rps19 (Small ribosomal subunit protein uS19c), Arabidopsis thaliana

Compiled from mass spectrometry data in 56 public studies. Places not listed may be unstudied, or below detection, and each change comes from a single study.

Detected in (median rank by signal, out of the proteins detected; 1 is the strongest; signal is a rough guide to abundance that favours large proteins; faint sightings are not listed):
- rosette | no. 300 of 3800 (3 studies, 220 to 760)
- seedling | no. 440 of 3800 (13 studies, middle half 280 to 910)
- embryo | no. 390 of 1900 (1 study)
- shoot | no. 610 of 4400 (5 studies, 230 to 2200)
- mature pollen | no. 780 of 3700 (1 study)
- whole plant | no. 940 of 4600 (5 studies, 360 to 2200)
- leaf | no. 800 of 2800 (11 studies, middle half 540 to 1100)
- seedling (Arabidopsis thaliana with Actinacidiphila bryophytorum) | no. 880 of 2400 (1 study)
- seedling (Arabidopsis thaliana with Actinacidiphila cocklensis) | no. 960 of 2400 (1 study)
- seed | no. 1800 of 7800 (1 study)
- cell suspension culture | no. 2300 of 4800 (1 study)
- root | no. 2800 of 6600 (5 studies, 680 to 3000)
- cultured cells | no. 2300 of 3500 (3 studies, 1000 to 3300)

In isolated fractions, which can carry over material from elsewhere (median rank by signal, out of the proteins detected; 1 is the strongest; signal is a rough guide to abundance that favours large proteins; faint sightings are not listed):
- leaf, thylakoid membranes | no. 270 of 1600 (2 studies, 260 to 280)
- leaf, cell wall | no. 360 of 2300 (1 study)
- cultured cells, clathrin-coated vesicles | no. 490 of 3400 (1 study)
- shoot, thylakoids | no. 580 of 2600 (1 study)

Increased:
- ciaf1-1 mutant vs wild type Col-0 — leaves of mature rosette of Arabidopsis thaliana — 1.3x (n=2)
- clpc1 mutant vs wild type — seedlings of Arabidopsis thaliana Col-0 — 1.6x (n=3)
- 24 h white light vs 0 h (etiolated) — whole seedlings of Arabidopsis thaliana Col-0 grown 3 days in the dark — 3.5x (n=3)
- 48 h white light vs 0 h (etiolated) — whole seedlings of Arabidopsis thaliana Col-0 grown 3 days in the dark — 6.8x (n=3)
- 72 h white light vs 0 h (etiolated) — whole seedlings of Arabidopsis thaliana Col-0 grown 3 days in the dark — 10x (n=3)
- 96 h white light vs 0 h (etiolated) — whole seedlings of Arabidopsis thaliana Col-0 grown 3 days in the dark — 11x (n=3)
- carbon starvation vs control with carbon — Arabidopsis thaliana Col-0 plants — 1.5x (n=4)

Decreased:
- iron deficiency vs control — rosette leaves of hydroponically grown Arabidopsis thaliana Col-0 plants — 1.7x (n=4)
- simultaneous copper and iron deficiency vs control — rosette leaves of hydroponically grown Arabidopsis thaliana Col-0 plants — 2.3x (n=4)
- pNHP2 line vs wild type — leaves of 28-day-old Arabidopsis thaliana plants — 1.5x (n=3)
- Cvi-0 vs Col-0, imbibed seeds, polysomal fraction — seeds of Arabidopsis thaliana accession Cvi-0 vs seeds of Arabidopsis thaliana accession Col-0 — 5.3x (n=3)
- bpg2-2 mutant vs wild type — 3-day-old Arabidopsis thaliana seedlings — 3.5x (n=3)
- heterozygous uS10c deletion vs wild type — 3-day-old Arabidopsis thaliana seedlings — 1.7x (n=3)
- bpg2 mutant with heterozygous uS10c deletion vs wild type — 3-day-old Arabidopsis thaliana seedlings — 7x (n=3)
- 150 mM NaCl for 2 days vs untreated, in Col-0 — seedlings of Arabidopsis thaliana Col-0 — 3.2x (n=3)
- nitrogen starvation vs control with nitrogen — Arabidopsis thaliana Col-0 plants — 2.6x (n=4)
- nitrogen starvation vs control with nitrogen, in atg5 knockout — Arabidopsis thaliana plants — 4.9x (n=4)
- nitrogen starvation vs control with nitrogen, in atg7 knockout — Arabidopsis thaliana plants — 5.5x (n=4)
- nitrogen starvation vs control with nitrogen, in atg8 nine-gene mutant — Arabidopsis thaliana plants — 3x (n=4)

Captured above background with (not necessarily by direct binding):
- mtIF3-HA pull-down vs wild-type control pull-down — anti-HA pull-downs from mitochondria purified from Arabidopsis thaliana — 6.6x (n=2)
- ERC1-TurboID pull-down vs TurboID alone — streptavidin pull-downs of biotinylated proteins from Arabidopsis thaliana seedlings expressing TurboID — 4.3x (n=3)
- RGA-TurboID pull-down vs GFP-TurboID control — streptavidin pull-downs from Arabidopsis thaliana seedlings expressing RGA-TurboID vs streptavidin pull-downs from Arabidopsis thaliana seedlings expressing GFP-TurboID — 2.2x (n=3)
- TurboID-ROP6 pull-down vs TurboID-YFP alone, both IAA-treated — streptavidin pull-downs from 7-day-old Arabidopsis thaliana seedlings expressing TurboID-Venus-ROP6 vs streptavidin pull-downs from 7-day-old Arabidopsis thaliana seedlings expressing TurboID-YFP — 3.1x (n=3)